## Library-identified metabolites in above- and below-ground tissues of Thapsia garganica

Thapsia garganica is a Mediterranean plant of the carrot family (Apiaceae) known for its defensive specialised metabolites, notably thapsigargin, a sesquiterpene lactone that blocks the SERCA calcium pump. Four-year-old greenhouse plants were dug up whole, and tissues from above and below ground were sampled and snap-frozen. Some plants had their leaves clipped 48 hours beforehand to mimic herbivory, and the others were left intact as controls; all of them are combined here.

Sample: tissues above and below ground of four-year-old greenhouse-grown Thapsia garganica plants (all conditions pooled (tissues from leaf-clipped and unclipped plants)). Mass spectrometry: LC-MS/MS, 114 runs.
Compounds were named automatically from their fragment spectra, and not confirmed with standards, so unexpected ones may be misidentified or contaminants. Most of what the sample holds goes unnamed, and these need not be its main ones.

| Compound | Runs found in |
| --- | --- |
| Tryptophan | 52/114 |
| Glutamine | 44/114 |
| Phenylalanine | 39/114 |
| Arginine | 31/114 |
| Glutamic acid | 30/114 |
| 5'-Methylthioadenosine | 11/114 |
| Pantothenic acid | 11/114 |
| Proline | 10/114 |
| Chlorogenic acid | 7/114 |
| Adenosine | 6/114 |

The library matches are mostly primary metabolites: amino acids such as tryptophan, glutamine, phenylalanine, arginine and glutamic acid, along with nucleoside-related compounds and pantothenic acid. Chlorogenic acid, a caffeoylquinic ester that is widespread in Apiaceae, represents the phenylpropanoids. Thapsigargin and the other sesquiterpene lactones this plant is known for are poorly covered by spectral libraries, so library matching is a weak guide to their presence in the tissue. The 114 runs come from several tissue samples of only six plants, so they are repeated measurements of few individuals and not independent replicates.